## Small molecules identified in a grapefruit flavoured sparkling soda

A commercial sparkling soft drink made with grapefruit juice was extracted with ethanol and analysed by reversed-phase LC-MS/MS in positive ion mode. Compounds were named by library matching of fragmentation spectra.

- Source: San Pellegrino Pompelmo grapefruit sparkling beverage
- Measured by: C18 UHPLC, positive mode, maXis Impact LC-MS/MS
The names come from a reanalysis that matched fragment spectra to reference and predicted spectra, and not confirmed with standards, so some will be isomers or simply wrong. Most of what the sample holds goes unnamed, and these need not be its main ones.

- 5-Demethylnobiletin
- 6-Demethoxytangeretin
- Citric acid
- Feruloylputrescine
- Isosakuranetin
- Phenylalanine
- Scutellarein tetramethyl ether

Polymethoxylated flavones such as 5-demethylnobiletin and 6-demethoxytangeretin and the flavanone isosakuranetin are citrus flavonoids, and feruloylputrescine is a known citrus juice amine.